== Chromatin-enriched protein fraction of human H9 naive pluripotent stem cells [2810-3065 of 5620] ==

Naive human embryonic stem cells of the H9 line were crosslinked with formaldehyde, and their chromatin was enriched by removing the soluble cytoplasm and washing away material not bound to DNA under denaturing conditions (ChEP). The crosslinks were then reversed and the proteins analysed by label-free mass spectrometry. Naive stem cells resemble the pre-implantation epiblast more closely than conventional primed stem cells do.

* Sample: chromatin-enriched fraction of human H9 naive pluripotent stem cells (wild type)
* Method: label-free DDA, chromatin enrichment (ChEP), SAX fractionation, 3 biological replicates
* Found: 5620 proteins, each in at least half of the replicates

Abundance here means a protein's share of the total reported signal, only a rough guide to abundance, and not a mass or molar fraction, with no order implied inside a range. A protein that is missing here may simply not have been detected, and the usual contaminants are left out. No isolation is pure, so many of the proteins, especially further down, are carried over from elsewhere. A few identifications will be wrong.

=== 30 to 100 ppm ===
Symbol,Protein id,Description
A8QI98,A8QI98,Exosome complex exonuclease RRP44
ACO1,P21399,Cytoplasmic aconitate hydratase
AGPAT1,Q99943,1-acyl-sn-glycerol-3-phosphate acyltransferase alpha
AKAP9,Q99996,A-kinase anchor protein 9
AKT1S1,Q96B36,Proline-rich AKT1 substrate 1
ALDH1B1,P30837,"Aldehyde dehydrogenase X, mitochondrial"
ANGEL2,Q5VTE6,Protein angel homolog 2
ANLN,Q9NQW6,Anillin
ARID1B,Q8NFD5,AT-rich interactive domain-containing protein 1B
ARIH1,Q9Y4X5,E3 ubiquitin-protein ligase ARIH1
ARL1,P40616,ADP-ribosylation factor-like protein 1
ARL3,P36405,ADP-ribosylation factor-like protein 3
ASPSCR1,Q9BZE9,Tether containing UBX domain for GLUT4
ATAD5,Q96QE3,ATPase family AAA domain-containing protein 5
ATG12,O94817,Ubiquitin-like protein ATG12
ATM,Q13315,Serine-protein kinase ATM
ATP11C,Q8NB49,Phospholipid-transporting ATPase IG
ATP6V1F,Q16864,V-type proton ATPase subunit F
AURKA,O14965,Aurora kinase A
BAIAP2,Q9UQB8,BAR/IMD domain-containing adapter protein 2
BAP1,Q92560,Ubiquitin carboxyl-terminal hydrolase BAP1
BAX,Q07812,Apoptosis regulator BAX
BAZ1A,Q9NRL2,Bromodomain adjacent to zinc finger domain protein 1A
BCAP31,P51572,B-cell receptor-associated protein 31
BICD2,Q8TD16,Protein bicaudal D homolog 2
BIRC5,O15392,Baculoviral IAP repeat-containing protein 5
BOD1L1,Q8NFC6,Biorientation of chromosomes in cell division protein 1-like 1
BRD1,O95696,Bromodomain-containing protein 1
BRD9,Q9H8M2,Bromodomain-containing protein 9
BRDT,Q58F21,Bromodomain testis-specific protein
BRK1,Q8WUW1,Protein BRICK1
BTF3L4,Q96K17,Transcription factor BTF3 homolog 4
C19orf25,Q9UFG5,UPF0449 protein C19orf25
CARNMT1,Q8N4J0,Carnosine N-methyltransferase
CBX8,Q9HC52,Chromobox protein homolog 8
CCDC124,Q96CT7,Coiled-coil domain-containing protein 124
CCDC137,Q6PK04,Coiled-coil domain-containing protein 137
CCDC22,O60826,Coiled-coil domain-containing protein 22
CDC16,Q13042,Cell division cycle protein 16 homolog
CDK13,Q14004,Cyclin-dependent kinase 13
CENPX,A8MT69,Centromere protein X
CFAP298,P57076,Cilia- and flagella-associated protein 298
CLK2,P49760,Dual specificity protein kinase CLK2
COG6,Q9Y2V7,Conserved oligomeric Golgi complex subunit 6
COG8,Q96MW5,Conserved oligomeric Golgi complex subunit 8
CORO1B,Q9BR76,Coronin-1B
COTL1,Q14019,Coactosin-like protein
CRIP2,P52943,Cysteine-rich protein 2
CYB5B,O43169,Cytochrome b5 type B
DAP3,P51398,Small ribosomal subunit protein mS29
DARS2,Q6PI48,"Aspartate--tRNA ligase, mitochondrial"
DBR1,Q9UK59,Lariat debranching enzyme
DCTN6,O00399,Dynactin subunit 6
DDAH2,O95865,Putative hydrolase DDAH2
DEGS1,O15121,Sphingolipid delta(4)-desaturase DES1
DHCR24,Q15392,Delta(24)-sterol reductase
DICER1,Q9UPY3,Endoribonuclease Dicer
DTD1,Q8TEA8,D-aminoacyl-tRNA deacylase 1
DUSP11,O75319,RNA/RNP complex-1-interacting phosphatase
EDF1,O60869,Endothelial differentiation-related factor 1
EED,O75530,Polycomb protein EED
EFHD1,Q9BUP0,EF-hand domain-containing protein D1
EHHADH,Q08426,Peroxisomal bifunctional enzyme
EHMT1,Q9H9B1,Histone-lysine N-methyltransferase EHMT1
EPB41,P11171,Protein 4.1
EPHX1,P07099,Epoxide hydrolase 1
ERBIN,Q96RT1,Erbin
ERICH1,Q86X53,Glutamate-rich protein 1
ERLIN1,O75477,Erlin-1
EXOC4,Q96A65,Exocyst complex component 4
EXT2,Q93063,Exostosin-2
EZH2,Q15910,Histone-lysine N-methyltransferase EZH2
FAM133B,Q5BKY9,Protein FAM133B
FAM3C,Q92520,Protein FAM3C
FAM83H,Q6ZRV2,Protein FAM83H
FBXO30,Q8TB52,F-box only protein 30
FCSK,Q8N0W3,L-fucose kinase
FHIP1A,Q05DH4,FHF complex subunit HOOK-interacting protein 1A
GATD1,Q8NB37,Glutamine amidotransferase-like class 1 domain-containing protein 1
GID4,Q8IVV7,Glucose-induced degradation protein 4 homolog
GOLT1B,Q9Y3E0,Vesicle transport protein GOT1B
GORASP2,Q9H8Y8,Golgi reassembly-stacking protein 2
GPT2,Q8TD30,Alanine aminotransferase 2
GSTM1,P09488,Glutathione S-transferase Mu 1
GSTZ1,O43708,Maleylacetoacetate isomerase
H2BC1,Q96A08,Histone H2B type 1-A
HAUS1,Q96CS2,HAUS augmin-like complex subunit 1
HBS1L,Q9Y450,HBS1-like protein
HEATR5B,Q9P2D3,HEAT repeat-containing protein 5B
HERC4,Q5GLZ8,Probable E3 ubiquitin-protein ligase HERC4
HMGN5,P82970,High mobility group nucleosome-binding domain-containing protein 5
HPDL,Q96IR7,4-hydroxyphenylpyruvate dioxygenase-like protein
HTRA2,O43464,"Serine protease HTRA2, mitochondrial"
IDH3B,O43837,"Isocitrate dehydrogenase [NAD] subunit beta, mitochondrial"
IRF6,O14896,Interferon regulatory factor 6
KIN,O60870,DNA/RNA-binding protein KIN17
KLF5,Q13887,Krueppel-like factor 5
KNL1,Q8NG31,Outer kinetochore KNL1 complex subunit KNL1
LHPP,Q9H008,Phospholysine phosphohistidine inorganic pyrophosphate phosphatase
LPCAT3,Q6P1A2,Lysophospholipid acyltransferase 5
LPIN1,Q14693,Phosphatidate phosphatase LPIN1
LTV1,Q96GA3,Protein LTV1 homolog
LZIC,Q8WZA0,Protein LZIC
MACROH2A2,Q9P0M6,Core histone macro-H2A.2
MAD2L2,Q9UI95,Mitotic spindle assembly checkpoint protein MAD2B
MAPK8,P45983,Mitogen-activated protein kinase 8
MAPKAPK2,P49137,MAP kinase-activated protein kinase 2
MBOAT7,Q96N66,Membrane-bound acylglycerophosphatidylinositol O-acyltransferase MBOAT7
ME2,P23368,"NAD-dependent malic enzyme, mitochondrial"
MEAF6,Q9HAF1,Chromatin modification-related protein MEAF6
MED16,Q9Y2X0,Mediator of RNA polymerase II transcription subunit 16
MED20,Q9H944,Mediator of RNA polymerase II transcription subunit 20
MEPCE,Q7L2J0,7SK snRNA methylphosphate capping enzyme
METTL14,Q9HCE5,N(6)-adenosine-methyltransferase non-catalytic subunit METTL14
MIER1,Q8N108,Mesoderm induction early response protein 1
MPHOSPH6,Q99547,M-phase phosphoprotein 6
MPI,P34949,Mannose-6-phosphate isomerase
MPRIP,Q6WCQ1,Myosin phosphatase Rho-interacting protein
MRPL19,P49406,Large ribosomal subunit protein bL19m
MRPL44,Q9H9J2,Large ribosomal subunit protein mL44
MRPL9,Q9BYD2,Large ribosomal subunit protein bL9m
MRPS18B,Q9Y676,Small ribosomal subunit protein mS40
MRPS26,Q9BYN8,Small ribosomal subunit protein mS26
MT1X,P80297,Metallothionein-1X
MTHFD1L,Q6UB35,"Monofunctional C1-tetrahydrofolate synthase, mitochondrial"
MTMR12,Q9C0I1,Myotubularin-related protein 12
MYL6B,P14649,Myosin light chain 6B
MYL9,P24844,Myosin regulatory light polypeptide 9
NCAPH2,Q6IBW4,Condensin-2 complex subunit H2
NDE1,Q9NXR1,Nuclear distribution protein nudE homolog 1
NDUFA9,Q16795,"NADH dehydrogenase [ubiquinone] 1 alpha subcomplex subunit 9, mitochondrial"
NEDD4,P46934,E3 ubiquitin-protein ligase NEDD4
NGLY1,Q96IV0,Peptide-N(4)-(N-acetyl-beta-glucosaminyl)asparagine amidase
NHERF2,Q15599,Na(+)/H(+) exchange regulatory cofactor NHE-RF2
NISCH,Q9Y2I1,Nischarin
NMD3,Q96D46,60S ribosomal export protein NMD3
NMRAL1,Q9HBL8,NmrA-like family domain-containing protein 1
NSMCE3,Q96MG7,Non-structural maintenance of chromosomes element 3 homolog
NT5DC2,Q9H857,5'-nucleotidase domain-containing protein 2
NTPCR,Q9BSD7,Cancer-related nucleoside-triphosphatase
NUDT9,Q9BW91,"ADP-ribose pyrophosphatase, mitochondrial"
OGFOD2,Q6N063,2-oxoglutarate and iron-dependent oxygenase domain-containing protein 2
PARG,Q86W56,Poly(ADP-ribose) glycohydrolase
PEG10,Q86TG7,Retrotransposon-derived protein PEG10
PGAM5,Q96HS1,"Serine/threonine-protein phosphatase PGAM5, mitochondrial"
PGM2L1,Q6PCE3,"Glucose 1,6-bisphosphate synthase"
PHF10,Q8WUB8,PHD finger protein 10
PIAS1,O75925,E3 SUMO-protein ligase PIAS1
PITHD1,Q9GZP4,PITH domain-containing protein 1
PKN2,Q16513,Serine/threonine-protein kinase N2
PLCB3,Q01970,"1-phosphatidylinositol 4,5-bisphosphate phosphodiesterase beta-3"
PLCG2,P16885,"1-phosphatidylinositol 4,5-bisphosphate phosphodiesterase gamma-2"
PLPBP,O94903,Pyridoxal phosphate homeostasis protein
PNPLA6,Q8IY17,Patatin-like phospholipase domain-containing protein 6
POLE3,Q9NRF9,DNA polymerase epsilon subunit 3
POLR2H,P52434,"DNA-directed RNA polymerases I, II, and III subunit RPABC3"
POLR3C,Q9BUI4,DNA-directed RNA polymerase III subunit RPC3
POLR3F,Q9H1D9,DNA-directed RNA polymerase III subunit RPC6
POP4,O95707,Ribonuclease P protein subunit p29
PPIP5K2,O43314,Inositol hexakisphosphate and diphosphoinositol-pentakisphosphate kinase 2
PPM1A,P35813,Protein phosphatase 1A
PPP6R2,O75170,Serine/threonine-protein phosphatase 6 regulatory subunit 2
PREB,Q9HCU5,Guanine nucleotide-exchange factor SEC12
PRKAB2,O43741,5'-AMP-activated protein kinase subunit beta-2
PRKAG1,P54619,5'-AMP-activated protein kinase subunit gamma-1
PRKCD,Q05655,Protein kinase C delta type
PRKCI,P41743,Protein kinase C iota type
PRRC1,Q96M27,Protein PRRC1
PSMA3,P25788,Proteasome subunit alpha type-3
PSMB6,P28072,Proteasome subunit beta type-6
PSMD10,O75832,26S proteasome non-ATPase regulatory subunit 10
PTAR1,Q7Z6K3,Protein prenyltransferase alpha subunit repeat-containing protein 1
PTK2,Q05397,Focal adhesion kinase 1
Q9NXW1,Q9NXW1,BJ-HCC-24 tumor antigen
RAB8A,P61006,Ras-related protein Rab-8A
RABEP1,Q15276,Rab GTPase-binding effector protein 1
RAD54B,Q9Y620,DNA repair and recombination protein RAD54B
RALA,P11233,Ras-related protein Ral-A
RANBP9,Q96S59,Ran-binding protein 9
RAP1GDS1,P52306,Rap1 GTPase-GDP dissociation stimulator 1
RB1CC1,Q8TDY2,RB1-inducible coiled-coil protein 1
RBM33,Q96EV2,RNA-binding protein 33
REPS1,Q96D71,RalBP1-associated Eps domain-containing protein 1
RER1,O15258,Protein RER1
REST,Q13127,RE1-silencing transcription factor
RIMKLB,Q9ULI2,Beta-citrylglutamate synthase B
RNF220,Q5VTB9,E3 ubiquitin-protein ligase RNF220
RNPC3,Q96LT9,RNA-binding region-containing protein 3
RPL13A,P40429,Large ribosomal subunit protein uL13
RPL35,P42766,Large ribosomal subunit protein uL29
RPP38,P78345,Ribonuclease P protein subunit p38
RTTN,Q86VV8,Rotatin
RUFY1,Q96T51,RUN and FYVE domain-containing protein 1
RWDD1,Q9H446,RWD domain-containing protein 1
RYBP,Q8N488,RING1 and YY1-binding protein
S100A13,Q99584,Protein S100-A13
SCAF4,O95104,SR-related and CTD-associated factor 4
SCFD2,Q8WU76,Sec1 family domain-containing protein 2
SDHB,P21912,"Succinate dehydrogenase [ubiquinone] iron-sulfur subunit, mitochondrial"
SEC61A1,P61619,Protein transport protein Sec61 subunit alpha isoform 1
SELENOH,Q8IZQ5,Selenoprotein H
SENP2,Q9HC62,Sentrin-specific protease 2
SHPRH,Q149N8,E3 ubiquitin-protein ligase SHPRH
SLAIN2,Q9P270,SLAIN motif-containing protein 2
SLC25A13,Q9UJS0,"Electrogenic aspartate/glutamate antiporter SLC25A13, mitochondrial"
SLK,Q9H2G2,STE20-like serine/threonine-protein kinase
SMG9,Q9H0W8,Nonsense-mediated mRNA decay factor SMG9
SMYD5,Q6GMV2,Protein-lysine N-trimethyltransferase SMYD5
SPECC1,Q5M775,Cytospin-B
SRA1,B3KNT3,"Steroid receptor RNA activator 1, isoform CRA_a"
SRGAP2,O75044,SLIT-ROBO Rho GTPase-activating protein 2
SRSF4,Q08170,Serine/arginine-rich splicing factor 4
SUZ12,Q15022,Polycomb protein SUZ12
TAF4,O00268,Transcription initiation factor TFIID subunit 4
TAF7,Q15545,Transcription initiation factor TFIID subunit 7
TBC1D24,Q9ULP9,TBC1 domain family member 24
TDP1,Q9NUW8,Tyrosyl-DNA phosphodiesterase 1
TGS1,Q96RS0,Trimethylguanosine synthase
THOC7,Q6I9Y2,THO complex subunit 7
THUMPD3,Q9BV44,tRNA (guanine(6)-N(2))-methyltransferase THUMP3
TIMM8A,O60220,Mitochondrial import inner membrane translocase subunit Tim8 A
TMED7,Q9Y3B3,Transmembrane emp24 domain-containing protein 7
TMX4,Q9H1E5,Thioredoxin-related transmembrane protein 4
TNKS2,Q9H2K2,Poly [ADP-ribose] polymerase tankyrase-2
TONSL,Q96HA7,Tonsoku-like protein
TOPBP1,Q92547,DNA topoisomerase 2-binding protein 1
TPMT,P51580,Thiopurine S-methyltransferase
TRIM56,Q9BRZ2,E3 ubiquitin-protein ligase TRIM56
TRMT2A,Q8IZ69,tRNA (uracil-5-)-methyltransferase homolog A
UBE2E3/UBE2E2,Q969T4,Ubiquitin-conjugating enzyme E2 E3
UBE2G2,P60604,Ubiquitin-conjugating enzyme E2 G2
UBE2H,P62256,Ubiquitin-conjugating enzyme E2 H
UBE2S,Q16763,Ubiquitin-conjugating enzyme E2 S
UBE3A,Q05086,Ubiquitin-protein ligase E3A
UBL4A,P11441,Ubiquitin-like protein 4A
UBL7,Q96S82,Ubiquitin-like protein 7
UCHL1,P09936,Ubiquitin carboxyl-terminal hydrolase isozyme L1
UFC1,Q9Y3C8,Ubiquitin-fold modifier-conjugating enzyme 1
UNC119,Q13432,Protein unc-119 homolog A
UQCRC1,P31930,"Cytochrome b-c1 complex subunit 1, mitochondrial"
UQCRH/UQCRHL,P07919,"Cytochrome b-c1 complex subunit 6, mitochondrial"
USP16,Q9Y5T5,Ubiquitin carboxyl-terminal hydrolase 16
VPS26C,O14972,Vacuolar protein sorting-associated protein 26C
VPS36,Q86VN1,Vacuolar protein-sorting-associated protein 36
VPS51,Q9UID3,Vacuolar protein sorting-associated protein 51 homolog
WDR11,Q9BZH6,WD repeat-containing protein 11
WDR47,O94967,WD repeat-containing protein 47
WDR70,Q9NW82,WD repeat-containing protein 70
YAP1,P46937,Transcriptional coactivator YAP1
YRDC,Q86U90,Threonylcarbamoyl-AMP synthase
ZCCHC17,Q9NP64,Zinc finger CCHC domain-containing protein 17
ZGPAT,Q8N5A5,Zinc finger CCCH-type with G patch domain-containing protein
ZMPSTE24,O75844,CAAX prenyl protease 1 homolog
ZNF296,Q8WUU4,Zinc finger protein 296
ZNF512B,Q96KM6,Zinc finger protein 512B
ZNF654,Q8IZM8,Zinc finger protein 654